Title: Rattus norvegicus Foxp4 (Forkhead box P4)

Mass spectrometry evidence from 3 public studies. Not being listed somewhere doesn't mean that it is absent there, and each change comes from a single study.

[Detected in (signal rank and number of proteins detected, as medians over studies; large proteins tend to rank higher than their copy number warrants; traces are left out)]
- bone marrow mesenchymal stromal cells | #4100 of 7300 (1 study)
- heart primordium | #4900 of 7200 (1 study)
- INS-1E cells | #6500 of 10000 (1 study)

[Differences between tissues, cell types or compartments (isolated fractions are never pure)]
- Rattus norvegicus INS-1E cells; membrane fraction vs total lysate: 1.7x higher (n=3)